== Liver lipidome of male C57BL/6J mice on a high fat versus a low fat diet ==

Male C57BL/6J mice were fed a high fat or a low fat diet, both with vehicle, for 24 weeks. Lipids from freeze-clamped liver were then profiled by reversed-phase LC-MS in positive mode. Long-term high fat feeding is a standard model of diet-induced obesity and fatty liver.

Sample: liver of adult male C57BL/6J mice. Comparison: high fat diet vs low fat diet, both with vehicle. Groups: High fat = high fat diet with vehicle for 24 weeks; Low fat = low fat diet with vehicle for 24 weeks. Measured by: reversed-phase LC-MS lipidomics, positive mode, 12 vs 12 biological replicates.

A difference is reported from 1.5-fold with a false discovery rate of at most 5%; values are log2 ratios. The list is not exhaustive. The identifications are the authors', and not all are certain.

Of 89 compounds compared, 13 were higher and 13 lower in “High fat” than in “Low fat”.

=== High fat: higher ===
Metabolite	Log2 ratio
SM 36:1	+1.1
SM 35:1	+1.1
Cer 18:0;O/20:0	+0.9
TG 52:4	+0.9
DG 34:2	+0.9
SM 36:0	+0.8
SM 36:2	+0.8
SM 38:1	+0.8
Cer 18:0;O/22:0	+0.8
TG 52:3	+0.8
Cer 18:1;O2/16:0	+0.7
PC 33:0	+0.7
Cer 18:1;O2/20:0	+0.7

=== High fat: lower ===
Molecule	Log2 ratio
PE 32:1	-2.1
TG 46:0	-1.7
TG 45:1	-1.7
TG 44:1	-1.3
TG 47:1	-1.3
TG 44:0	-1.2
TG 47:2	-1.1
TG 48:2	-1.1
TG 48:1	-1.0
PE 34:1	-0.9
PC 36:1	-0.8
TG 50:2	-0.8
TG 47:0	-0.7

The high fat diet raises many sphingolipids, including sphingomyelins (SM 36:1, SM 35:1) and ceramides, among them the 1-deoxydihydroceramides Cer 18:0;O/20:0 and 22:0. Short and odd-chain triglycerides (TG 44 to 48) and PE 32:1 are lower. These shorter species typically come from de novo lipogenesis, which dietary fat suppresses.